**SEC26 (Coatomer subunit beta), Candida albicans**

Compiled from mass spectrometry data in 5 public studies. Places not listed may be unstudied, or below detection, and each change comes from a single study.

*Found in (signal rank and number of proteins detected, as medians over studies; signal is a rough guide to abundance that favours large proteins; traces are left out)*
cultured cells [no. 610 of 3600 (3 studies, 340 to 680)]
bone marrow-derived macrophages (Mus musculus with Candida albicans) [no. 1600 of 9300 (1 study)]

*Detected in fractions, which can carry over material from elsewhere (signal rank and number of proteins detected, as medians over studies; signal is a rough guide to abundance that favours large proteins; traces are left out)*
cultured cells, mitochondria [no. 160 of 2000 (1 study)]